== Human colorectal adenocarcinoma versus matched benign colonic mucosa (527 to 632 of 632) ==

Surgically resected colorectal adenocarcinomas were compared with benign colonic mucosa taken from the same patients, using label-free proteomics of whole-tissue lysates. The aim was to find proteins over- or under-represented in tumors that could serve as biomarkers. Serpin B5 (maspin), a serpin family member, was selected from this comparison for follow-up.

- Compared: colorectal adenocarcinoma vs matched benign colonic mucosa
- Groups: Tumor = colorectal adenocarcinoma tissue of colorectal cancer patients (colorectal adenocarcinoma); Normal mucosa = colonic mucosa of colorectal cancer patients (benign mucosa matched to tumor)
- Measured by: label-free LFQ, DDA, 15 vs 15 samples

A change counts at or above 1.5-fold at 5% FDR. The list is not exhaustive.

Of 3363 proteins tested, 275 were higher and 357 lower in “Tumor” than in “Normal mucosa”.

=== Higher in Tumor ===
- BOLA2 (BolA-like protein 2) [Q9H3K6] | 1.5x, 10/12 agree
- CALU (Calumenin) [O43852] | 1.5x, 13/15 agree
- SLC12A2 (Solute carrier family 12 member 2) [P55011] | 1.5x, 8/11 agree
- SNRPD3 (Small nuclear ribonucleoprotein Sm D3) [P62318] | 1.5x, 13/14 agree
- NLN (Neurolysin, mitochondrial) [Q9BYT8] | 1.5x, 8/8 agree
- SOD2 (Superoxide dismutase [Mn], mitochondrial) [P04179] | 1.5x, 14/15 agree
- VARS1 (Valine--tRNA ligase) [P26640] | 1.5x, 15/15 agree
- SREK1 (Splicing regulatory glutamine/lysine-rich protein 1) [Q8WXA9] | 1.5x, 7/9 agree
- ADSS2 (Adenylosuccinate synthetase isozyme 2) [P30520] | 1.5x, 11/13 agree
- HPRT1 (Hypoxanthine-guanine phosphoribosyltransferase) [P00492] | 1.5x, 12/15 agree
- DNAJA3 (DnaJ homolog subfamily A member 3, mitochondrial) [Q96EY1] | 1.5x, 9/11 agree
- SNRPC (U1 small nuclear ribonucleoprotein C) [P09234] | 1.5x, 10/10 agree
- LRPAP1 (Alpha-2-macroglobulin receptor-associated protein) [P30533] | 1.5x, 9/12 agree

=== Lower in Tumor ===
- HSPB1 (Heat shock protein beta-1) [P04792] | 1.7x, 13/15 agree
- HECTD3 (E3 ubiquitin-protein ligase HECTD3) [Q5T447] | 1.7x, 7/8 agree
- RBP4 (Retinol-binding protein 4) [P02753] | 1.7x, 15/15 agree
- ATP5F1B (ATP synthase F(1) complex subunit beta, mitochondrial) [P06576] | 1.7x, 14/15 agree
- NDUFA12 (NADH dehydrogenase [ubiquinone] 1 alpha subcomplex subunit 12) [Q9UI09] | 1.7x, 12/14 agree
- SUCLG1 (Succinate--CoA ligase [ADP/GDP-forming] subunit alpha, mitochondrial) [P53597] | 1.7x, 14/15 agree
- NDUFS5 (NADH dehydrogenase [ubiquinone] iron-sulfur protein 5) [O43920] | 1.7x, 14/15 agree
- UROD (Uroporphyrinogen decarboxylase) [P06132] | 1.7x, 10/12 agree
- RPL29 (Large ribosomal subunit protein eL29) [P47914] | 1.7x, 9/9 agree
- ETFB (Electron transfer flavoprotein subunit beta) [P38117] | 1.7x, 14/15 agree
- ALDH9A1 (4-trimethylaminobutyraldehyde dehydrogenase) [P49189] | 1.6x, 12/15 agree
- IGHV (Ig kappa chain V-III region B6) [A2KBC8] | 1.6x, 14/15 agree
- NDUFS3 (NADH dehydrogenase [ubiquinone] iron-sulfur protein 3, mitochondrial) [O75489] | 1.6x, 14/15 agree
- ATP5F1C (ATP synthase F(1) complex subunit gamma, mitochondrial) [P36542] | 1.6x, 14/15 agree
- PGM1 (Phosphoglucomutase-1) [P36871] | 1.6x, 13/15 agree
- ARPIN (Arpin) [Q7Z6K5] | 1.6x, 9/10 agree
- COX5A (Cytochrome c oxidase subunit 5A, mitochondrial) [P20674] | 1.6x, 14/15 agree
- CD5L (CD5 antigen-like) [O43866] | 1.6x, 9/11 agree
- H2AZ2/H2AZ1 (Histone H2A.V) [Q71UI9] | 1.6x, 12/15 agree
- CTSA (Lysosomal protective protein) [P10619] | 1.6x, 8/8 agree
- AFM (Afamin) [P43652] | 1.6x, 14/15 agree
- LRG1 (Leucine-rich alpha-2-glycoprotein) [P02750] | 1.6x, 14/15 agree
- Q9UL83 (Myosin-reactive immunoglobulin light chain variable region) | 1.6x, 10/12 agree
- V-kappa-3 (Rheumatoid factor D5 light chain) [A0N5G5] | 1.6x, 13/14 agree
- ACOX1 (Peroxisomal acyl-coenzyme A oxidase 1) [Q15067] | 1.6x, 9/11 agree
- MMUT (Methylmalonyl-CoA mutase, mitochondrial) [P22033] | 1.6x, 8/11 agree
- TUBB2A (Tubulin beta-2A chain) [Q13885] | 1.6x, 12/15 agree
- SH3GLB2 (Endophilin-B2) [Q9NR46] | 1.6x, 13/14 agree
- CCDC22 (Coiled-coil domain-containing protein 22) [O60826] | 1.6x, 12/13 agree
- HINT2 (Adenosine 5'-monophosphoramidase HINT2) [Q9BX68] | 1.6x, 9/12 agree
- SPRYD4 (SPRY domain-containing protein 4) [Q8WW59] | 1.6x, 10/12 agree
- KGD4 (Alpha-ketoglutarate dehydrogenase component 4) [P82909] | 1.6x, 11/11 agree
- TUBB4A (Tubulin beta-4A chain) [P04350] | 1.6x, 11/14 agree
- FAU (Ubiquitin-like FUBI-ribosomal protein eS30 fusion protein) [P62861] | 1.6x, 9/10 agree
- ATP5F1A (ATP synthase F(1) complex subunit alpha, mitochondrial) [P25705] | 1.6x, 14/15 agree
- BGN (Biglycan) [P21810] | 1.6x, 13/15 agree
- PCYOX1 (Prenylcysteine oxidase 1) [Q9UHG3] | 1.6x, 13/15 agree
- MYADM (Myeloid-associated differentiation marker) [Q96S97] | 1.6x, 10/11 agree
- ANG (Angiogenin) [P03950] | 1.6x, 12/15 agree
- ATP8 (ATP synthase protein 8) [V9M714] | 1.6x, 11/12 agree
- PEBP1 (Phosphatidylethanolamine-binding protein 1) [P30086] | 1.6x, 14/15 agree
- C1QC (Complement C1q subcomponent subunit C) [P02747] | 1.6x, 13/15 agree
- CD99 (CD99 antigen) [P14209] | 1.6x, 13/14 agree
- NDUFA8 (NADH dehydrogenase [ubiquinone] 1 alpha subcomplex subunit 8) [P51970] | 1.6x, 13/15 agree
- QDPR (Dihydropteridine reductase) [P09417] | 1.6x, 15/15 agree
- C11orf54 (Ester hydrolase C11orf54) [Q9H0W9] | 1.6x, 13/15 agree
- DHRS1 (Dehydrogenase/reductase SDR family member 1) [Q96LJ7] | 1.6x, 10/12 agree
- BDH2 (Dehydrogenase/reductase SDR family member 6) [Q9BUT1] | 1.6x, 10/13 agree
- IGHG4 (Immunoglobulin heavy constant gamma 4) [P01861] | 1.6x, 14/15 agree
- UQCRFS1/UQCRFS1P1 (Cytochrome b-c1 complex subunit Rieske, mitochondrial) [P47985] | 1.6x, 12/15 agree
- FN3KRP (Ketosamine-3-kinase) [Q9HA64] | 1.6x, 9/9 agree
- SERPINA6 (Corticosteroid-binding globulin) [P08185] | 1.6x, 12/14 agree
- CYC1 (Cytochrome c1, heme protein, mitochondrial) [P08574] | 1.6x, 12/15 agree
- APOC3 (Apolipoprotein C-III) [P02656] | 1.6x, 14/14 agree
- ENO2 (Gamma-enolase) [P09104] | 1.6x, 11/14 agree
- ADD3 (Gamma-adducin) [Q9UEY8] | 1.6x, 14/15 agree
- IMPA1 (Inositol monophosphatase 1) [P29218] | 1.6x, 11/15 agree
- IGKV2-24/IGKV2D-24 (Immunoglobulin kappa variable 2-24) [A0A0C4DH68] | 1.6x, 9/10 agree
- IDH3A (Isocitrate dehydrogenase [NAD] subunit alpha, mitochondrial) [P50213] | 1.6x, 12/15 agree
- MDH1 (Malate dehydrogenase, cytoplasmic) [P40925] | 1.5x, 12/15 agree
- GSN (Gelsolin) [P06396] | 1.5x, 13/15 agree
- GUSB (Beta-glucuronidase) [P08236] | 1.5x, 10/11 agree
- NT5C (5'(3')-deoxyribonucleotidase, cytosolic type) [Q8TCD5] | 1.5x, 13/15 agree
- CAT (Catalase) [P04040] | 1.5x, 11/15 agree
- CDH1 (Cadherin-1) [P12830] | 1.5x, 10/11 agree
- HEL-214 (Epididymis luminal protein 214) [V9HW68] | 1.5x, 12/14 agree
- IGHG1 (Immunoglobulin heavy constant gamma 1) [P01857] | 1.5x, 13/15 agree
- SLTM (SAFB-like transcription modulator) [Q9NWH9] | 1.5x, 6/6 agree
- ANK3 (Ankyrin-3) [Q12955] | 1.5x, 7/9 agree
- MYL9 (Myosin regulatory light polypeptide 9) [P24844] | 1.5x, 11/15 agree
- USH1C (Harmonin) [Q9Y6N9] | 1.5x, 7/8 agree
- CYGB (Cytoglobin) [Q8WWM9] | 1.5x, 8/8 agree
- COX6B1 (Cytochrome c oxidase subunit 6B1) [P14854] | 1.5x, 12/15 agree
- SDHA (Succinate dehydrogenase [ubiquinone] flavoprotein subunit, mitochondrial) [P31040] | 1.5x, 13/15 agree
- RRAS (Ras-related protein R-Ras) [P10301] | 1.5x, 12/15 agree
- DLD (Dihydrolipoyl dehydrogenase, mitochondrial) [P09622] | 1.5x, 12/15 agree
- SERPINC1 (Antithrombin-III) [P01008] | 1.5x, 12/15 agree
- GATD3 (Glutamine amidotransferase-like class 1 domain-containing protein 3, mitochondrial) [P0DPI2] | 1.5x, 11/15 agree
- DHRS4 (Dehydrogenase/reductase SDR family member 4) [Q9BTZ2] | 1.5x, 9/11 agree
- SDHC (Succinate dehydrogenase cytochrome b560 subunit, mitochondrial) [Q99643] | 1.5x, 7/7 agree
- CC2D1A (Coiled-coil and C2 domain-containing protein 1A) [Q6P1N0] | 1.5x, 9/9 agree
- CZIB (CXXC motif containing zinc binding protein) [Q9NWV4] | 1.5x, 11/14 agree
- CST3 (Cystatin-C) [P01034] | 1.5x, 11/13 agree
- ATP5F1D (ATP synthase F(1) complex subunit delta, mitochondrial) [P30049] | 1.5x, 14/15 agree
- TJP3 (Tight junction protein ZO-3) [O95049] | 1.5x, 5/5 agree
- AKR7A2 (Aflatoxin B1 aldehyde reductase member 2) [O43488] | 1.5x, 14/15 agree
- KLKB1 (Plasma kallikrein) [P03952] | 1.5x, 14/14 agree
- ADD1 (Alpha-adducin) [P35611] | 1.5x, 14/15 agree
- CLIP2 (CAP-Gly domain-containing linker protein 2) [Q9UDT6] | 1.5x, 10/10 agree
- NDUFB10 (NADH dehydrogenase [ubiquinone] 1 beta subcomplex subunit 10) [O96000] | 1.5x, 12/14 agree
- NIT1 (Deaminated glutathione amidase) [Q86X76] | 1.5x, 10/14 agree
- GOT1 (Aspartate aminotransferase, cytoplasmic) [P17174] | 1.5x, 13/15 agree
- NIPSNAP2 (Protein NipSnap homolog 2) [O75323] | 1.5x, 12/15 agree